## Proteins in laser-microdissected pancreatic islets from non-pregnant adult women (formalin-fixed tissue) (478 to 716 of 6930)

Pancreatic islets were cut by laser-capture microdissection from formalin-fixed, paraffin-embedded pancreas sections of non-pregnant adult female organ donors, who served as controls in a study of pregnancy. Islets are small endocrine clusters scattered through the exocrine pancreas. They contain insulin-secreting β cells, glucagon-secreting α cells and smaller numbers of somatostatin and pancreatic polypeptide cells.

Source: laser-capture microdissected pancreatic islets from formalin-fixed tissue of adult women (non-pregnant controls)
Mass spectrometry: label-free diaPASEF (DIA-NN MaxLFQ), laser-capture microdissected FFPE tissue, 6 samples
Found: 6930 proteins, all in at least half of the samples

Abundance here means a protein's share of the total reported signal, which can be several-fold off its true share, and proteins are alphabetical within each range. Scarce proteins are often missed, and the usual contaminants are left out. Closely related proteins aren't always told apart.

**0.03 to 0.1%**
AARS1 Alanine--tRNA ligase, cytoplasmic [P49588]
AMY2B Alpha-amylase 2B [P19961]
AP2S1 AP-2 complex subunit sigma [P53680]
API5 Apoptosis inhibitor 5 [Q9BZZ5]
ARCN1 Coatomer subunit delta [P48444]
ARPC3 Actin-related protein 2/3 complex subunit 3 [O15145]
ARPC5 Actin-related protein 2/3 complex subunit 5 [O15511]
ATIC Bifunctional purine biosynthesis protein ATIC [P31939]
ATP2A3 Sarcoplasmic/endoplasmic reticulum calcium ATPase 3 [Q93084]
ATP5F1C ATP synthase F(1) complex subunit gamma, mitochondrial [P36542]
ATP5F1D ATP synthase F(1) complex subunit delta, mitochondrial [P30049]
ATP5PF ATP synthase peripheral stalk subunit F6, mitochondrial [P18859]
ATP6AP1 V-type proton ATPase subunit S1 [Q15904]
ATP6V1E1 V-type proton ATPase subunit E 1 [P36543]
BLMH Bleomycin hydrolase [Q13867]
CAND1 Cullin-associated NEDD8-dissociated protein 1 [Q86VP6]
CAPZA2 F-actin-capping protein subunit alpha-2 [P47755]
CAPZB F-actin-capping protein subunit beta [P47756]
CCT6A T-complex protein 1 subunit zeta [P40227]
CCT7 T-complex protein 1 subunit eta [Q99832]
CD99 CD99 antigen [P14209]
CDC42 Cell division control protein 42 homolog [P60953]
CIRBP Cold-inducible RNA-binding protein [Q14011]
CKB Creatine kinase B-type [P12277]
CMBL Carboxymethylenebutenolidase homolog [Q96DG6]
CNOT3 CCR4-NOT transcription complex subunit 3 [O75175]
CNPY2 Protein canopy homolog 2 [Q9Y2B0]
COL15A1 Collagen alpha-1(XV) chain [P39059]
COPB1 Coatomer subunit beta [P53618]
CORO1B Coronin-1B [Q9BR76]
COX7A2 Cytochrome c oxidase subunit 7A2, mitochondrial [P14406]
CPNE3 Copine-3 [O75131]
CPQ Carboxypeptidase Q [Q9Y646]
CSRP1 Cysteine and glycine-rich protein 1 [P21291]
CTBP1 C-terminal-binding protein 1 [Q13363]
CTNNA1 Catenin alpha-1 [P35221]
CYCS Cytochrome c [P99999]
DARS1 Aspartate--tRNA ligase, cytoplasmic [P14868]
DBI Acyl-CoA-binding protein [P07108]
DCTN2 Dynactin subunit 2 [Q13561]
DDX6 Probable ATP-dependent RNA helicase DDX6 [P26196]
DHRS7 Dehydrogenase/reductase SDR family member 7 [Q9Y394]
DLD Dihydrolipoyl dehydrogenase, mitochondrial [P09622]
DMRT2 Doublesex- and mab-3-related transcription factor 2 [Q9Y5R5]
DSP Desmoplakin [P15924]
ECH1 Delta(3,5)-Delta(2,4)-dienoyl-CoA isomerase, mitochondrial [Q13011]
EIF2S3 Eukaryotic translation initiation factor 2 subunit 3 [P41091]
EIF3E Eukaryotic translation initiation factor 3 subunit E [P60228]
EIF4B Eukaryotic translation initiation factor 4B [P23588]
ELAPOR1 Endosome/lysosome-associated apoptosis and autophagy regulator 1 [Q6UXG2]
ELAVL1 ELAV-like protein 1 [Q15717]
ERO1A ERO1-like protein alpha [Q96HE7]
ERP44 Endoplasmic reticulum resident protein 44 [Q9BS26]
EWSR1 RNA-binding protein EWS [Q01844]
FASN Fatty acid synthase [P49327]
FBL rRNA 2'-O-methyltransferase fibrillarin [P22087]
FH Fumarate hydratase, mitochondrial [P07954]
FKBP11 Peptidyl-prolyl cis-trans isomerase FKBP11 [Q9NYL4]
FKBP1A Peptidyl-prolyl cis-trans isomerase FKBP1A [P62942]
FLNA Filamin-A [P21333]
FTL Ferritin light chain [P02792]
GAA Lysosomal alpha-glucosidase [P10253]
GDI1 Rab GDP dissociation inhibitor alpha [P31150]
GHRL Appetite-regulating hormone [Q9UBU3]
GLOD4 Glyoxalase domain-containing protein 4 [Q9HC38]
GMPPB Mannose-1-phosphate guanylyltransferase catalytic subunit beta [Q9Y5P6]
GNG12 Guanine nucleotide-binding protein G(I)/G(S)/G(O) subunit gamma-12 [Q9UBI6]
GOT1 Aspartate aminotransferase, cytoplasmic [P17174]
GSR Glutathione reductase, mitochondrial [P00390]
GSTP1 Glutathione S-transferase P [P09211]
HARS1 Histidine--tRNA ligase, cytoplasmic [P12081]
HDGF Hepatoma-derived growth factor [P51858]
HNRNPH3 Heterogeneous nuclear ribonucleoprotein H3 [P31942]
HSPA4 Heat shock 70 kDa protein 4 [P34932]
IDH3A Isocitrate dehydrogenase [NAD] subunit alpha, mitochondrial [P50213]
ILF3 Interleukin enhancer-binding factor 3 [Q12906]
IMMT MICOS complex subunit MIC60 [Q16891]
KARS1 Lysine--tRNA ligase [Q15046]
KHSRP Far upstream element-binding protein 2 [Q92945]
KPNB1 Importin subunit beta-1 [Q14974]
KRT7 Keratin, type II cytoskeletal 7 [P08729]
LAMA5 Laminin subunit alpha-5 [O15230]
LAP3 Cytosol aminopeptidase [P28838]
LGALS1 Galectin-1 [P09382]
LMNB1 Lamin-B1 [P20700]
LRPPRC Leucine-rich PPR motif-containing protein, mitochondrial [P42704]
LRRC47 Leucine-rich repeat-containing protein 47 [Q8N1G4]
LRRC59 Leucine-rich repeat-containing protein 59 [Q96AG4]
LSM3 U6 snRNA-associated Sm-like protein LSm3 [P62310]
MAN1A1 Mannosyl-oligosaccharide 1,2-alpha-mannosidase IA [P33908]
MAOA Amine oxidase [flavin-containing] A [P21397]
MAPK1 Mitogen-activated protein kinase 1 [P28482]
MAPRE1 Microtubule-associated protein RP/EB family member 1 [Q15691]
MATR3 Matrin-3 [P43243]
MCTS1 Malignant T-cell-amplified sequence 1 [Q9ULC4]
ME2 NAD-dependent malic enzyme, mitochondrial [P23368]
MLEC Malectin [Q14165]
MYL12B/MYL12A Myosin regulatory light chain 12B [O14950]
MYO1B Unconventional myosin-Ib [O43795]
NDUFB4 NADH dehydrogenase [ubiquinone] 1 beta subcomplex subunit 4 [O95168]
NDUFS1 NADH-ubiquinone oxidoreductase 75 kDa subunit, mitochondrial [P28331]
NDUFS3 NADH dehydrogenase [ubiquinone] iron-sulfur protein 3, mitochondrial [O75489]
NDUFS8 NADH dehydrogenase [ubiquinone] iron-sulfur protein 8, mitochondrial [O00217]
NENF Neudesin [Q9UMX5]
NID1 Nidogen-1 [P14543]
NIPSNAP2 Protein NipSnap homolog 2 [O75323]
NUCKS1 Nuclear ubiquitous casein and cyclin-dependent kinase substrate 1 [Q9H1E3]
OGDH 2-oxoglutarate dehydrogenase complex component E1 [Q02218]
PAFAH1B2 Platelet-activating factor acetylhydrolase IB subunit alpha2 [P68402]
PALS2 Protein PALS2 [Q9NZW5]
PAM Peptidyl-glycine alpha-amidating monooxygenase [P19021]
PARP1 Poly [ADP-ribose] polymerase 1 [P09874]
PCK2 Phosphoenolpyruvate carboxykinase [GTP], mitochondrial [Q16822]
PCSK2 Neuroendocrine convertase 2 [P16519]
PDXK Pyridoxal kinase [O00764]
PLD3 5'-3' exonuclease PLD3 [Q8IV08]
PLEC Plectin [Q15149]
PNLIPRP2 Pancreatic lipase-related protein 2 [P54317]
PPT1 Palmitoyl-protein thioesterase 1 [P50897]
PRKAR2A cAMP-dependent protein kinase type II-alpha regulatory subunit [P13861]
PRKCSH Glucosidase 2 subunit beta [P14314]
PRPS1 Ribose-phosphate pyrophosphokinase 1 [P60891]
PSMD11 26S proteasome non-ATPase regulatory subunit 11 [O00231]
PSMD6 26S proteasome non-ATPase regulatory subunit 6 [Q15008]
PSMD9 26S proteasome non-ATPase regulatory subunit 9 [O00233]
PTBP1 Polypyrimidine tract-binding protein 1 [P26599]
PTPRN Receptor-type tyrosine-protein phosphatase-like N [Q16849]
QPCT Glutaminyl-peptide cyclotransferase [Q16769]
RAB27A Ras-related protein Rab-27A [P51159]
RAB6A Ras-related protein Rab-6A [P20340]
RAD23B UV excision repair protein RAD23 homolog B [P54727]
RARS1 Arginine--tRNA ligase, cytoplasmic [P54136]
RBBP7 Histone-binding protein RBBP7 [Q16576]
RBM3 RNA-binding protein 3 [P98179]
RBM39 RNA-binding protein 39 [Q14498]
RBP1 Retinol-binding protein 1 [P09455]
RCN1 Reticulocalbin-1 [Q15293]
RPL11 Large ribosomal subunit protein uL5 [P62913]
RPL14 Large ribosomal subunit protein eL14 [P50914]
RPL17 Large ribosomal subunit protein uL22 [P18621]
RPL23 Large ribosomal subunit protein uL14 [P62829]
RPL28 Large ribosomal subunit protein eL28 [P46779]
RPL39/RPL39P5 Large ribosomal subunit protein eL39 [P62891]
RPL9 Large ribosomal subunit protein uL6 [P32969]
RPS12 Small ribosomal subunit protein eS12 [P25398]
S100A6 Protein S100-A6 [P06703]
SAR1A Small COPII coat GTPase SAR1A [Q9NR31]
SCARB2 Lysosome membrane protein 2 [Q14108]
SCCPDH Saccharopine dehydrogenase-like oxidoreductase [Q8NBX0]
SEC24C Protein transport protein Sec24C [P53992]
SERPINA3 Alpha-1-antichymotrypsin [P01011]
SH3GL2 Endophilin-A1 [Q99962]
SLC25A24 Mitochondrial adenyl nucleotide antiporter SLC25A24 [Q6NUK1]
SNRPD2 Small nuclear ribonucleoprotein Sm D2 [P62316]
SNRPE Small nuclear ribonucleoprotein E [P62304]
SNRPGP15/SNRPG Putative small nuclear ribonucleoprotein G-like protein 15 [A8MWD9]
SOD1 Superoxide dismutase [Cu-Zn] [P00441]
SOD2 Superoxide dismutase [Mn], mitochondrial [P04179]
SRM Spermidine synthase [P19623]
SSR3 Translocon-associated protein subunit gamma [Q9UNL2]
TALDO1 Transaldolase [P37837]
TBCK TBC domain-containing protein kinase-like protein [Q8TEA7]
TLN1 Talin-1 [Q9Y490]
TM9SF2 Transmembrane 9 superfamily member 2 [Q99805]
TMEM33 Transmembrane protein 33 [P57088]
TMX1 Thioredoxin-related transmembrane protein 1 [Q9H3N1]
TPM3 Tropomyosin alpha-3 chain [P06753]
TRIM28 Transcription intermediary factor 1-beta [Q13263]
TSTD1 Thiosulfate:glutathione sulfurtransferase [Q8NFU3]
TXN Thioredoxin [P10599]
TXNDC17 Thioredoxin domain-containing protein 17 [Q9BRA2]
TXNDC5 Thioredoxin domain-containing protein 5 [Q8NBS9]
U2AF2 Splicing factor U2AF 65 kDa subunit [P26368]
UBE2D3 Ubiquitin-conjugating enzyme E2 D3 [P61077]
UBE2V1 Ubiquitin-conjugating enzyme E2 variant 1 [Q13404]
UFM1 Ubiquitin-fold modifier 1 [P61960]
UGGT1 UDP-glucose:glycoprotein glucosyltransferase 1 [Q9NYU2]
USO1 General vesicular transport factor p115 [O60763]
VCL Vinculin [P18206]
VDAC1 Non-selective voltage-gated ion channel VDAC1 [P21796]
VPS35 Vacuolar protein sorting-associated protein 35 [Q96QK1]
VWA5A von Willebrand factor A domain-containing protein 5A [O00534]
VWA5B2 von Willebrand factor A domain-containing protein 5B2 [Q8N398]
YWHAH 14-3-3 protein eta [Q04917]
YWHAQ 14-3-3 protein theta [P27348]

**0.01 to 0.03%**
AP1B1 AP-1 complex subunit beta-1 [Q10567]
ARFGEF3 Brefeldin A-inhibited guanine nucleotide-exchange protein 3 [Q5TH69]
ATP6V1H V-type proton ATPase subunit H [Q9UI12]
CBR3 Carbonyl reductase [NADPH] 3 [O75828]
CCT5 T-complex protein 1 subunit epsilon [P48643]
CKAP4 Cytoskeleton-associated protein 4 [Q07065]
COL3A1 Collagen alpha-1(III) chain [P02461]
CTNND1 Catenin delta-1 [O60716]
CUZD1 CUB and zona pellucida-like domain-containing protein 1 [Q86UP6]
DNPEP Aspartyl aminopeptidase [Q9ULA0]
ECI1 Enoyl-CoA delta isomerase 1, mitochondrial [P42126]
EHD4 EH domain-containing protein 4 [Q9H223]
EIF3C Eukaryotic translation initiation factor 3 subunit C [Q99613]
EIF3G Eukaryotic translation initiation factor 3 subunit G [O75821]
EPRS1 Bifunctional glutamate/proline--tRNA ligase [P07814]
ERGIC1 Endoplasmic reticulum-Golgi intermediate compartment protein 1 [Q969X5]
FTH1 Ferritin heavy chain [P02794]
GFPT1 Glutamine--fructose-6-phosphate aminotransferase [isomerizing] 1 [Q06210]
HACD3 Very-long-chain (3R)-3-hydroxyacyl-CoA dehydratase 3 [Q9P035]
HIBCH 3-hydroxyisobutyryl-CoA hydrolase, mitochondrial [Q6NVY1]
HNRNPDL Heterogeneous nuclear ribonucleoprotein D-like [O14979]
IGHG1 Immunoglobulin heavy constant gamma 1 [P01857]
JUP Junction plakoglobin [P14923]
LARS1 Leucine--tRNA ligase, cytoplasmic [Q9P2J5]
MYH10 Myosin-10 [P35580]
NIBAN2 Protein Niban 2 [Q96TA1]
NUTF2 Nuclear transport factor 2 [P61970]
PDHB Pyruvate dehydrogenase E1 component subunit beta, mitochondrial [P11177]
PDXDC1 Pyridoxal-dependent decarboxylase domain-containing protein 1 [Q6P996]
PPA2 Inorganic pyrophosphatase 2, mitochondrial [Q9H2U2]
PPP2R1A Serine/threonine-protein phosphatase 2A 65 kDa regulatory subunit A alpha isoform [P30153]
PRMT1 Protein arginine N-methyltransferase 1 [Q99873]
PSMA5 Proteasome subunit alpha type-5 [P28066]
PSMB1 Proteasome subunit beta type-1 [P20618]
RAB3B Ras-related protein Rab-3B [P20337]
RPL36AL Ribosomal protein eL42-like [Q969Q0]
SACM1L Phosphatidylinositol-3-phosphatase SAC1 [Q9NTJ5]
SARNP SAP domain-containing ribonucleoprotein [P82979]
SDHB Succinate dehydrogenase [ubiquinone] iron-sulfur subunit, mitochondrial [P21912]
SEC11A Signal peptidase complex catalytic subunit SEC11A [P67812]
SELENBP1 Methanethiol oxidase [Q13228]
SKP1 S-phase kinase-associated protein 1 [P63208]
SLC25A6 ADP/ATP translocase 3 [P12236]
SNRPD1 Small nuclear ribonucleoprotein Sm D1 [P62314]
SRP14 Signal recognition particle 14 kDa protein [P37108]
STARD10 START domain-containing protein 10 [Q9Y365]
SUB1 Activated RNA polymerase II transcriptional coactivator p15 [P53999]
TARS1 Threonine--tRNA ligase 1, cytoplasmic [P26639]
TMED4 Transmembrane emp24 domain-containing protein 4 [Q7Z7H5]
TMT1A Thiol S-methyltransferase TMT1A [Q9H8H3]
U2AF1 Splicing factor U2AF 35 kDa subunit [Q01081]
UBE2I SUMO-conjugating enzyme UBC9 [P63279]
UFC1 Ubiquitin-fold modifier-conjugating enzyme 1 [Q9Y3C8]
XPO1 Exportin-1 [O14980]